FAF1, Fas associated factor 1, Bos taurus [A0A3Q1MGZ7]

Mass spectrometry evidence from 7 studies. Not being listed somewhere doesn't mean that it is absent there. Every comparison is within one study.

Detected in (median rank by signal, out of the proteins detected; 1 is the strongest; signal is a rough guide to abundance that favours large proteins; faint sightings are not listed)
- granulosa cells  rank 1600 of 4100 (1 study)
- myoblasts  rank 1900 of 4800 (1 study)
- arcuate nucleus  rank 2100 of 4300 (1 study)
- submandibular gland  rank 1800 of 3100 (1 study)
- MDBK cells (Bos taurus with Caprine alphaherpesvirus 1)  rank 1800 of 3100 (1 study)
- MDBK cells  rank 1900 of 3100 (1 study)
- kidney  rank 2900 of 5200 (1 study)
- anterior pituitary  rank 2600 of 3800 (1 study)